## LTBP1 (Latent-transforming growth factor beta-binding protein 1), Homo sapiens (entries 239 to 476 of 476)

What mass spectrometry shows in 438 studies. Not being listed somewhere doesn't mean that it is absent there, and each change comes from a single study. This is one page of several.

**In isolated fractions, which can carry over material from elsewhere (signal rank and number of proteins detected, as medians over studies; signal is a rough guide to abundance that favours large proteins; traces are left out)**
aorta, anion exchange late peak  #97 of 1200 (1 study)
mesenchymal stem cells, culture medium  #88 of 950 (1 study)
ASC52telo cells, extracellular vesicles  #180 of 3700 (1 study)
pancreatic stellate cells, culture medium  #140 of 2100 (1 study)
IMR-90 cells, culture medium  #52 of 270 (1 study)
T24 cells, extracellular matrix  #99 of 880 (1 study)
cerebrospinal fluid, extracellular vesicles  #120 of 1300 (1 study)
MDA-MB-231 cells, culture medium  #180 of 2800 (2 studies, 77 to 280)
placenta, extracellular matrix  #110 of 1100 (1 study)
iPSC-derived astrocytes, culture medium  #190 of 3100 (1 study)
blood plasma, extracellular vesicles  #130 of 1500 (5 studies, 100 to 240)
bone marrow mesenchymal stem cells, culture medium  #110 of 760 (2 studies, 97 to 120)
MDA-MB-468 cells, culture medium  #200 of 2400 (1 study)
amniotic mesenchymal stem cells, culture medium  #130 of 970 (1 study)
lung, extracellular matrix  #76 of 320 (1 study)
aorta, whole extract  #150 of 1200 (1 study)
aorta, heparin cation exchange peak  #190 of 1900 (1 study)
Man-13 embryonic stem cells, culture medium  #220 of 2300 (1 study)
HUVEC, culture medium  #260 of 3100 (1 study)
cardiac progenitor cells, extracellular vesicles  #150 of 960 (2 studies, 58 to 240)
platelets, extracellular vesicles  #120 of 570 (2 studies, 86 to 150)
fibroblasts, organelles (Homo sapiens with Murine respirovirus)  #410 of 6700 (1 study)
hemodialysis filter membrane eluate, eluate  #170 of 1000 (1 study)
HFFF-TERT fibroblasts, cell surface  #240 of 1900 (2 studies, 100 to 380)
fibroblasts, organelles  #460 of 6700 (1 study)
blood serum, depleted of abundant proteins  #180 of 1100 (3 studies, 75 to 200)
blood plasma, depleted of abundant proteins  #270 of 2200 (7 studies, 74 to 760)
colorectal cancer organoids, culture medium  #360 of 3700 (1 study)
engineered vascular tissue, ECM-enriched extract (guanidine)  #530 of 7800 (1 study)
J82 cells, extracellular matrix  #130 of 430 (1 study)
cerebrospinal fluid, bead-enriched fraction  #240 of 1500 (1 study)
hTERT-RPE1 cells, culture medium  #140 of 540 (1 study)
3D bone model, culture medium  #300 of 2300 (1 study)
cancer-associated myofibroblasts, culture medium  #200 of 1000 (1 study)
lung cancer cell lines, culture medium  #400 of 4100 (1 study)
HEK293 cells, culture medium  #320 of 2500 (1 study)
JEG-3 cells, extracellular vesicles (Homo sapiens with Zika virus)  #280 of 1600 (1 study)
kidney organoids, extracellular matrix  #420 of 3500 (1 study)
MCF-7 cells, extracellular vesicles  #320 of 2000 (2 studies, 190 to 460)
HEK293T cells, extracellular vesicles  #330 of 2100 (2 studies, 320 to 350)
PANC-1 cells, culture medium  #350 of 2200 (2 studies, 140 to 560)
Expi293F cells, extracellular vesicles  #390 of 2900 (1 study)
H1975 cells, culture medium  #280 of 1200 (1 study)
HEK293T cells, culture medium  #330 of 1600 (1 study)
colorectal cancer cell lines, culture medium  #540 of 4100 (1 study)
engineered vascular tissue, soluble extract  #760 of 8100 (1 study)
pancreatic stellate cells, cell surface  #360 of 1800 (1 study)
amniotic epithelial cells, culture medium  #260 of 890 (1 study)
HEK293 cells, exported nanoparticle-condensate complexes  #450 of 2500 (1 study)
dermal fibroblasts, extracellular matrix  #340 of 1400 (1 study)
HBEC34-KT cells, culture medium  #650 of 5000 (1 study)
fibroblasts, nucleus  #760 of 6600 (1 study)
fibroblasts, nucleus (Homo sapiens with Murine respirovirus)  #770 of 6600 (1 study)
KM12L4a cells, culture medium  #570 of 2700 (1 study)
brain microvascular endothelial cells, extracellular vesicles  #510 of 2200 (2 studies, 420 to 600)
pancreatic cancer cell lines, culture medium  #710 of 4100 (1 study)
HF-TERT fibroblasts, cell surface (Homo sapiens with human cytomegalovirus)  #500 of 1700 (1 study)
BxPC-3 cells, culture medium  #750 of 2600 (1 study)
PC-3 cells, membranes  #1200 of 4600 (1 study)
fibroblasts, cytosol (Homo sapiens with Murine respirovirus)  #1400 of 5900 (1 study)
fibroblasts, cytosol  #1500 of 6100 (1 study)

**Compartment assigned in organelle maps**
nucleus (UniProt gives secreted and extracellular space)  NCI-H727 cells, SGBS preadipocytes
golgi apparatus (UniProt gives secreted and extracellular space)  HEK293 cells
cytosol (UniProt gives secreted and extracellular space)  SGBS adipocytes
plasma membrane  A549 cells

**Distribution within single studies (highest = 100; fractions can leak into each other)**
central nervous system cancer cell lines 100, urinary tract cancer cells 75, thyroid cancer cells 45, breast cancer cell lines 42, down to biliary tract cancer cell lines 12
BT-549 cells 100, SK-BR-3 cells 93, HCC1569 cells 61, LCC2 cells 61, down to HCC1187 cells 34
MDA-MB-157 cells 100, T47D cells 69, MCF7 cells 50, HCC1143 cells 43, down to HCC38 cells 29
HCC1599 cells 100, BT-549 cells 78, HCC2157 cells 58, MDA-MB-453 cells 52, down to MDA-MB-231 cells 41
foreskin fibroblasts 100, induced pluripotent stem cells 18, embryoid bodies 16
embryoid bodies 100, foreskin fibroblasts 50, embryonic stem cells 37
embryoid bodies 100, foreskin fibroblasts 79, embryonic stem cells 44
MN-60 cells 100, MOLT-17 cells 36, 697 cells 36, NALM-16 cells 34, down to ALL-SIL cells 8
KYSE-270 cells 100, SU.86.86 cells 1, COR-L24 cells 1
white adipose tissue 100, stromal vascular fraction 59
cancer-associated fibroblasts culture medium 100, lung cancer cell lines culture medium 16, colorectal cancer cell lines culture medium 15, pancreatic cancer cell lines culture medium 14
NCI-H1437 cells culture medium 100, NCI-H1975 cells culture medium 63, NCI-H23 cells culture medium 4
fractions of neural stem cells: nucleus 100, cytosol 43, whole 38
fractions of HEK293T cells: REEP5-positive ER membrane vesicles 100, microsomes 12, whole 6
fractions of aorta: anion exchange early peak 100, anion exchange late peak 41, whole extract 22
fractions of aorta: anion exchange late peak 100, whole extract 82, heparin cation exchange peak 44

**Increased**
differentiated polarized monolayers of human ARPE-19 cells; LPS (24 h) vs untreated: 1.5× (n=3)
human ASC/TERT1 adipose-derived mesenchymal stem cells carrying an empty vector; osteogenic induction for 14 days vs growth medium (day 0), mock control cells: 1.9× (n=3)
colon tissue from colorectal cancer patients; colorectal cancer tumor vs adjacent normal tissue: 3.3× (n=45)
colorectal carcinoma tissue vs colorectal adenoma tissue; colorectal cancer vs adenoma: 2.9× (n=30)
secreted proteins in conditioned medium of cultured human cells; STM METTL3 inhibitor vs DMSO: 1.4× (n=4)
human Daoy medulloblastoma cells; LIN28B siRNA vs non-targeting control siRNA: 1.6× (n=3)
embryoid bodies differentiated from human H9 embryonic stem cells vs human H9 embryonic stem cells; embryoid body differentiation vs undifferentiated stem cells: 2.7× (n=3)
embryoid bodies differentiated from human HS980 embryonic stem cells vs human HS980 embryonic stem cells; embryoid body differentiation vs undifferentiated stem cells: 2.2× (n=3)
human EW-3 Ewing sarcoma cells with doxycycline-inducible EWSR1-ERG shRNA; doxycycline-induced EWSR1-ERG knockdown vs untreated: 2× (n=3)
left ventricular myocardium of adult women; non-peripartum cardiomyopathy vs healthy donors: 1.3× (n=4)
human HT-1080 fibrosarcoma cells; elesclomol with CuCl2 vs vehicle (DMSO): 1.5× (n=3)
human HT-1080 fibrosarcoma cells; RSL3 vs vehicle (DMSO): 1.6× (n=3)
human Huh7 hepatoma cells; 1 mM FAC vs untreated: 1.6× (n=4)
human Huh7 hepatoma cells; 10 mM FAC vs untreated: 3.4× (n=4)
human Huh7 hepatoma cells; 1 mM FAC with copper vs untreated: 1.8× (n=4)
human Huh7 hepatoma cells; 10 mM FAC with copper vs untreated: 3.4× (n=4)
NP-40-insoluble fraction of human IMR90 lung fibroblasts; replicative senescent vs proliferative: 2.1× (n=4)
NP-40-insoluble fraction of human IMR90 lung fibroblasts; replicative senescent vs proliferative, both ATP-supplemented: 2.1× (n=4)
NP-40-soluble fraction of human IMR90 lung fibroblasts; replicative senescent vs proliferative: 1.6× (n=4)
NP-40-soluble fraction of human IMR90 lung fibroblasts; replicative senescent vs proliferative, both ATP-supplemented: 1.5× (n=4)
total lysate of human IMR90 lung fibroblasts; replicative senescent vs proliferative: 2.2× (n=4)
proliferative early-passage human IMR90 lung fibroblasts; serum starvation (0.01% FBS, 1 day) vs complete medium: 1.6× (n=3)
human IMR90 lung fibroblasts; replicative senescent vs proliferative cells: 1.5× (n=4)
human IMR90 lung fibroblasts; replicative senescence vs proliferative cells: 1.6× (n=4)
human IMR90 lung fibroblasts; replicative senescence vs proliferative: 1.6× (n=4)
human hiPSC-derived Ngn2-induced neurons vs human hiPSCs; Ngn2-induced neurons (18 days) vs hiPSCs: 2.2× (n=2)
H9 human embryonic stem cells differentiating into induced neurons by NGN2 induction; day 1 vs day 0 of neuronal differentiation: 1.4× (n=2)
H9 human embryonic stem cells differentiating into induced neurons by NGN2 induction; day 2 vs day 0 of neuronal differentiation: 1.5× (n=2)
H9 human embryonic stem cells differentiating into induced neurons by NGN2 induction; day 4 vs day 0 of neuronal differentiation: 2.2× (n=2)
H9 human embryonic stem cells differentiating into induced neurons by NGN2 induction; day 6 vs day 0 of neuronal differentiation: 2.8× (n=2)
human iPSC-derived cells carrying doxycycline-inducible NGN2, cultured feeder-free; day 14 of neuronal induction vs undifferentiated iPSCs: 1.6× (n=3)
human induced pluripotent stem cells differentiated into keratinocytes in culture; day 17 of differentiation vs day 0: 2.1× (n=5)
human Ff-I01 iPSCs differentiated into hepatocyte-like cells in 2D culture; day 7 of differentiation vs day 0 iPSCs: 1.8× (n=3)
human Ff-I01 iPSCs differentiated into hepatocyte-like cells in 2D culture; day 9 of differentiation vs day 0 iPSCs: 3.3× (n=3)
human Ff-I01 iPSCs differentiated into hepatocyte-like cells in 2D culture; day 11 of differentiation vs day 0 iPSCs: 3.4× (n=3)
human Ff-I01 iPSCs differentiated into hepatocyte-like cells in 2D culture; day 13 of differentiation vs day 0 iPSCs: 3.7× (n=3)
human K562 leukemia cells; CDS2 knockout vs control sgRNA: 4.6× (n=4)
lysosomes isolated by Lyso-IP from human K562 CRISPRi cells (total lysosomal extract); ATP6V1E1 knockdown vs non-targeting control: 4.5× (n=3)
human K562 chronic myeloid leukemia cells and their imatinib-resistant derivative ImR; imatinib-resistant ImR vs parental K562, both drug-free: 2.5× (n=4)
formalin-fixed paraffin-embedded liver tissue from patients with hepatocellular carcinoma; lymphocyte-rich hepatocellular carcinoma vs adjacent normal tissue: 2.7× (n=13)
RIPA-soluble protein fraction of human liver tissue; severe alcohol-related hepatitis vs alcohol-related cirrhosis: 2.5× (n=12)
lung tissue of non-small cell lung cancer patients; lung tumor vs normal tumor-adjacent tissue: 1.6× (n=25)
human MCF7 breast cancer cells; tamoxifen-resistant (TAMR) cells with 4-hydroxytamoxifen vs parental cells in normal medium: 1.6× (n=3)
human MDA-MB-231 triple-negative breast cancer cells; radioresistant vs parental (radiosensitive): quantified only in radioresistant (n=3)
conditioned medium of immortalized Duchenne muscular dystrophy human myotubes; TGFb1 (20 ng/ml, 5 h) vs untreated, both with control siRNA: 17× (n=3)
conditioned medium of immortalized Duchenne muscular dystrophy human myotubes; TGFb1 (20 ng/ml, 5 h) vs untreated, both with SETDB1 knockdown: 12× (n=3)
formalin-fixed paraffin-embedded pancreas tissue from people; pancreatic ductal adenocarcinoma vs normal: quantified only in ductal adenocarcinoma (n=9)
human PC3 prostate cancer cells vs human RWPE-1 benign prostate epithelial cells; PC3 prostate cancer cells vs benign RWPE-1 cells, both in MEM: quantified only in PC3 (n=3)
laser-microdissected cells from formalin-fixed prostate tissue of a patient with signet ring cell carcinoma; signet ring carcinoma cells vs non-cancerous epithelial cells: 2.8× (n=3)
human prostate cancer cell line clones edited with CRISPR-Cas9; METTL1 knockout vs control: 1.7× (n=8)
human ReNcell neural stem cells differentiated into neurons; day 18 vs day 0 of neuronal induction, 3D culture: 1.5× (n=2)
primary human retinal endothelial cells; miR-143 mimic vs scrambled control miRNA: 1.5× (n=4)
in vitro differentiated human SGBS adipocytes; 10 µM TBBPA vs DMSO (8 days): 4.1× (n=4)
in vitro differentiated human SGBS adipocytes; 10 µM TCBPA vs DMSO (8 days): 2.4× (n=4)
small extracellular vesicles from human triple-negative breast cancer cells; chloroquine vs untreated: 1.6× (n=3)
human naive pluripotent stem cells differentiated in 2D culture toward trophectoderm; 2% DMSO vs N2B27 medium without DMSO: 2.4×
human U251 glioblastoma cells under continuous temozolomide treatment; temozolomide for 6 days vs untreated: 2.1× (n=5)
human UM-Chor1 chordoma cells expressing Cas9; TBXT-inhibiting DARPin D4 vs control DARPin E3_5, both with non-targeting sgRNA: 2.8× (n=3)
human UM-Chor1 chordoma cells expressing Cas9; TBXT-inhibiting DARPin D4 vs control DARPin E3_5, both with IGFBP3 knockout: 2× (n=3)
tissue-engineered human veins; reconditioning with whole blood vs decellularized: 1.9× (n=15)

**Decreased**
conditioned medium of human adipocytes differentiated in culture from adipose-derived stem cells; HSL siRNA knockdown vs control GFP siRNA: 1.8× (n=8)
adrenal gland tissue from children; adrenocortical tumour vs normal adrenal tissue: 2.6× (n=32)
albumin-depleted amniotic fluid from pregnant women; about 26 weeks vs about 20 weeks of gestation: 1.4× (n=7)
albumin-depleted amniotic fluid from pregnant women; about 31-33 weeks vs about 20 weeks of gestation: 1.7× (n=7)
extracellular vesicles isolated from human amniotic fluid; term vs second trimester gestation: 2.8× (n=6)
primary human brain astrocytes cultured from healthy cortical tissue; SARS-CoV-2 infection vs mock: 1.6× (n=3)
primary human brain astrocytes cultured from healthy cortical tissue; HIV-1 and SARS-CoV-2 co-infection vs mock: 1.4× (n=3)
large extracellular vesicles isolated from blood plasma of healthy adults; 7 days storage vs immediate processing, citrate tube: 11× (n=3)
human Calu-3 cells; SARS-CoV-2 infection (24 h) vs mock: 1.3× (n=3)
human Calu-3 lung adenocarcinoma cells; ancestral SARS-CoV-2 (3 days) vs UV-inactivated ancestral virus: 1.5× (n=3)
human Calu-3 lung adenocarcinoma cells; ancestral SARS-CoV-2 (3 days) vs not infected: 1.5× (n=3)
human Calu-3 lung adenocarcinoma cells; alpha variant SARS-CoV-2 (3 days) vs not infected: 1.5× (n=3)
engineered cardiac microtissues from human embryonic stem cell-derived cardiomyocytes and fibroblasts; hESC-macrophage engraftment vs no macrophages, day 14: 1.7× (n=9)
cerebrospinal fluid from human donors; 0.1% blood spike-in vs no blood: 1.6× (n=4)
cerebrospinal fluid from human donors; 1% blood spike-in vs no blood: 4.9× (n=4)
conditioned medium of human H1299 leader subpopulation cells vs conditioned medium of human H1299 follower subpopulation cells; leader vs follower subpopulation: 15× (n=4)
conditioned medium of human DiFi colorectal cancer cells; 3D bioreactor vs 2D plate culture, exomeres: quantified only in Exomere 2D (n=3)
microdissected parenchymal regions of pancreas from pancreatic ductal adenocarcinoma patients; neoplastic parenchyma vs histologically healthy acinar parenchyma: 2.3× (n=9)
human gingival fibroblasts cultured in vitro; HSV-1 infection 36 h vs 0 h: 1.5× (n=3)
human gingival fibroblasts cultured in vitro; HSV-1 infection 48 h vs 0 h: 1.5× (n=3)
human HEK293 cells; BI03058451 (1 µM, 24 h) vs DMSO: 2× (n=3)
human HEK293 cells; cycloheximide (100 µg/ml, 24 h) vs DMSO: 2× (n=3)
human HEK293 cells; CC-885 (1 µM, 24 h) vs DMSO: 1.9× (n=3)
human HEK293 wild-type cells; hypoxia (1% O2, 1 week) vs normoxia (21% O2): quantified only in Normoxia (n=3)
human HEK293T cells; MG132 vs DMSO in complete medium: 2.2× (n=4)
human HEK293T cells; MG132 vs DMSO in cysteine-free medium: 2× (n=4)
human HFF-1 foreskin fibroblasts; HCMV infection (72 h) vs mock, in wild-type cells: 2.1× (n=4)
human HFF-1 foreskin fibroblasts; HCMV infection (72 h) vs mock, in ZAP knockout cells: 2.1× (n=4)
human HFFF-TERT fibroblasts, cell-surface glycoprotein enrichment; vaccinia virus infection (18 h) vs mock: 1.6× (n=2)
human HFFF-TERT telomerase-immortalised foreskin fibroblasts; MVA infection (8 h) vs mock-infected: 1.6× (n=2)
human HFFF-TERT telomerase-immortalised foreskin fibroblasts; MVA infection (12 h) vs mock-infected: 1.8× (n=2)
human HT-1080 cells; NCGC-6782 (1 µM, 24 h) vs DMSO: 9.1× (n=4)
H9 human embryonic stem cells differentiating into induced neurons by NGN2 induction; day 10 vs day 0 of neuronal differentiation: 1.9× (n=2)
human induced pluripotent stem cells 201B7 vs human dermal fibroblasts HDF1388 in culture; iPSC 201B7 vs parental dermal fibroblasts: 10× (n=3)
infrarenal abdominal aorta tissue from human adults; aneurysm tissue without thrombus vs control aorta: 42× (n=5)
human KOLF2.1J iPSCs differentiated into neurons in culture; day 3 of neuronal differentiation vs undifferentiated iPSCs: 1.7× (n=5)
human KOLF2.1J iPSCs differentiated into neurons in culture; day 7 of neuronal differentiation vs undifferentiated iPSCs: 2.6× (n=5)
human KOLF2.1J iPSCs differentiated into neurons in culture; day 10 of neuronal differentiation vs undifferentiated iPSCs: quantified only in day 0 (n=5)
human KOLF2.1J iPSCs differentiated into neurons in culture; day 21 of neuronal differentiation vs undifferentiated iPSCs: 8.8× (n=5)
human KOLF2.1J iPSCs differentiated into neurons in culture; day 28 of neuronal differentiation vs undifferentiated iPSCs: 5.3× (n=5)
fresh-frozen tumour tissue from patients with liver or bile duct cancers; hepatocellular carcinoma vs intrahepatic cholangiocarcinoma on normal liver: 5.1× (n=6)
human MCF7 breast cancer cells; long-term estrogen-deprived (LTED) vs parental, both serum-starved and unstimulated: 2.3× (n=3)
serum-free culture medium of human MDA-MB-231 breast cancer cells; palbociclib (7 days) vs DMSO: 1.5× (n=3)
human MRC-5 lung fibroblast cells; baicalein vs control, both stimulated with TGF-β1: 2× (n=3)
conditioned medium of human pancreatic stellate cells; SHP099 vs DMSO: 1.6× (n=3)
conditioned medium of human pancreatic stellate cells; crenolanib vs PDGFB: 1.5× (n=3)
human induced pluripotent stem cell-derived retinal pigment epithelium monolayers; 12 h after enzymatic dissociation vs undissociated monolayer: 3.7× (n=3)
human induced pluripotent stem cell-derived retinal pigment epithelium monolayers; 48 h after enzymatic dissociation vs undissociated monolayer: 3.4× (n=3)
human RPE1 cells arrested in G1 with palbociclib; palbociclib alone (enlarged) vs palbociclib plus Torin1 for 6 days: 1.9× (n=3)
human RPE1 cells arrested in G1 with palbociclib; enlarged cells vs contact-inhibited cells, both in palbociclib for 6 days: 2.2× (n=3)
sonicate fluid from arthroplasty components removed at revision surgery from people; periprosthetic joint infection vs non-infectious arthroplasty failure: 3.1× (n=24)
human SW1222 colorectal cancer cells; acidic pH 6.4 vs pH 7.4, both in hypoxia: quantified only in hypoxia pH 7.4 (n=3)
human umbilical vein endothelial cells (HUVEC) cultured under flow or static conditions; laminar shear stress vs static: 1.8× (n=4)
human umbilical vein endothelial cells (HUVEC) cultured under flow or static conditions; laminar vs oscillatory shear stress: 2.4× (n=4)

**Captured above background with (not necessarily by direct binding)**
anti-HA pull-downs from human A549 cells expressing HA-tagged viral proteins; HA-SARS-CoV-2 ORF8 pull-down vs control pull-down: quantified only in SARS2 ORF8 (n=4)
co-immunoprecipitates from transfected human cells; IL-23alpha co-IP vs empty vector, both UV-irradiated: 2.6× (n=3)
culture medium of human 293T cells; biotinylated glycoproteins vs non-biotinylated background, parental cells: 21× (n=4)
streptavidin pull-downs of biotinylated proteins from human HEK293T cells transiently expressing APEX2 fusion proteins; GPER1-APEX2 with estradiol vs APEX2-NES control: 5.6× (n=3)
affinity purifications from immortalized normal human astrocytes; CCDC88A-ALK pull-down vs empty vector pull-down: quantified only in CCDC88A-ALK (n=3)
streptavidin pull-downs of biotinylated proteins from human MRC-5/hTERT lung fibroblasts expressing TurboID fusions; IFNAR1-TurboID vs Lyn11-GFP-TurboID, both with IFN-α2 for 60 min: 12× (n=3)
streptavidin pull-downs of biotinylated proteins from human MRC-5/hTERT lung fibroblasts expressing TurboID fusions; IRF9-TurboID vs TurboID-GFP, both with IFN-α2 for 20 min: 4.5× (n=3)
streptavidin pull-downs of biotinylated proteins from human MRC-5/hTERT lung fibroblasts expressing TurboID fusions; TYK2-TurboID vs TurboID-GFP-NES, both with IFN-α2 for 120 min: 5.5× (n=3)
StcE E447D mucin pull-downs from human OVCAR-3 ovarian cancer cell lysate vs human OVCAR-3 ovarian cancer cell lysate; StcE E447D pull-down vs unenriched lysate: 15× (n=3)
StcE E447D mucin pull-downs from human SK-BR-3 breast cancer cell lysate vs human SK-BR-3 breast cancer cell lysate; StcE E447D pull-down vs unenriched lysate: 240× (n=3)

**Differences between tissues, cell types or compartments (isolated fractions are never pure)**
Homo sapiens culture medium; amniotic mesenchymal stem cell medium vs amniotic epithelial cell medium: 3.7× higher (n=3)
guanidine-HCl extracts of thoracic aortic aneurysm tissue from patients; anion exchange late peak vs protein extract: 1.9× higher (n=3)
guanidine-HCl extracts of thoracic aortic aneurysm tissue from patients; anion exchange early peak vs protein extract: 4.4× higher (n=3)
guanidine-HCl extracts of thoracic aortic aneurysm tissue from patients; anion exchange late peak vs early peak: 2.5× lower (n=3)
guanidine-HCl extracts of thoracic aortic aneurysm tissue from patients; heparin cation exchange peak vs protein extract: 1.9× lower (n=4)
Homo sapiens culture medium; CAF secretome vs colorectal cancer cell secretome: 4.6× higher (n=9)
Homo sapiens cardiac progenitor cells extracellular vesicles; P1 subpopulation vs unfractionated bulk sEVs: 3.4× lower (n=4)
Homo sapiens cardiac progenitor cells extracellular vesicles; P2 subpopulation vs unfractionated bulk sEVs: 1.9× lower (n=4)
small extracellular vesicles from human cardiac progenitor cell cultures, SEC-separated; P1 vs P2 subpopulation: 1.6× lower (n=4)
Homo sapiens cerebrospinal fluid; extracellular vesicles vs input CSF: 23× higher (n=2, technical repeats)
conditioned medium of human DiFi colorectal cancer cells; exomeres vs extracellular vesicle pellet, 2D culture: 8.7× higher (n=3)
conditioned medium of human DiFi colorectal cancer cells; supermeres vs extracellular vesicle pellet, 2D culture: 14× higher (n=3)
conditioned medium of human DiFi colorectal cancer cells; supermeres vs extracellular vesicle pellet, 3D culture: quantified only in Supermere 3D (n=3)
Homo sapiens; fibroblasts vs iPSCs: 5.5× higher (n=3)
Homo sapiens; foreskin fibroblasts vs H9 embryonic stem cells: 1.3× higher (n=3)
Homo sapiens; foreskin fibroblasts vs HS980 embryonic stem cells: 1.7× higher (n=3)
Homo sapiens; tumor cell regions vs cancer-associated fibroblast regions: 3.9× lower (n=3)
serum-free conditioned medium of human MRC5 lung fibroblasts; extracellular vesicle fraction vs soluble factor fraction: 1.9× lower (n=5)
human neural stem cells; nucleus vs whole cell input: 2.7× higher (n=4)
human neural stem cells; nucleus vs cytosol: 2.3× higher (n=4)
Homo sapiens; stroma vs tumor epithelium: 31× higher (n=15)
Homo sapiens; subacromial bursa vs supraspinatus tendon: 2.7× lower (n=7)
Homo sapiens; whole adipose tissue vs stromal vascular fraction: 1.6× higher (n=7)

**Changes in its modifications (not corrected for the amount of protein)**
S1413 phosphorylation (Q14766): differentiated human SGBS adipocytes at day 12; 2 µM rosiglitazone vs solvent control: 48× lower (n=4)
S1413 phosphorylation (Q14766): differentiated human SGBS adipocytes at day 12 vs human SGBS preadipocytes; differentiated adipocytes (solvent) vs preadipocytes: 6.6× higher (n=4)
S1414 phosphorylation (Q14766): differentiated human SGBS adipocytes at day 12; 2 µM rosiglitazone vs solvent control: 17× lower (n=4)
S1414 phosphorylation (Q14766): differentiated human SGBS adipocytes at day 12 vs human SGBS preadipocytes; differentiated adipocytes (solvent) vs preadipocytes: 5.6× higher (n=4)
S1415 phosphorylation (Q14766): differentiated human SGBS adipocytes at day 12; 2 µM rosiglitazone vs solvent control: quantified only in solvent (n=4)
S321 phosphorylation (Q14766): differentiated human SGBS adipocytes at day 12; 2 µM rosiglitazone vs solvent control: 2.3× lower (n=4)
S787 phosphorylation (Q14766): differentiated human SGBS adipocytes at day 12; 2 µM rosiglitazone vs solvent control: 16× lower (n=4)
S787 phosphorylation (Q14766): differentiated human SGBS adipocytes at day 12 vs human SGBS preadipocytes; differentiated adipocytes (solvent) vs preadipocytes: 3× higher (n=4)
Y443 phosphotyrosine (Q14766): washed blood platelets from healthy adult volunteers; CRP-XL (10 µg/ml, 5 min) vs resting: 1.8× lower (n=5)
Y523 phosphotyrosine (Q14766): washed blood platelets from healthy adult volunteers; CRP-XL (10 µg/ml, 5 min) vs resting: 1.5× lower (n=5)